## 5570968 (Uncharacterized protein) in Aedes aegypti

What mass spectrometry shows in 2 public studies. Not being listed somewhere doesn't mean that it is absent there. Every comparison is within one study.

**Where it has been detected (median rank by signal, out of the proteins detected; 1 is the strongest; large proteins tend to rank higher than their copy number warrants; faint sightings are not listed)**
• testis (Aedes aegypti with Wolbachia pipientis) | no. 340 of 2400 (1 study)
• Aag-2 cells | no. 830 of 1400 (1 study)

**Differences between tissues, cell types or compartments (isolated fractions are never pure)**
• Aedes aegypti; early embryo vs testis: quantified only in testis (n=3)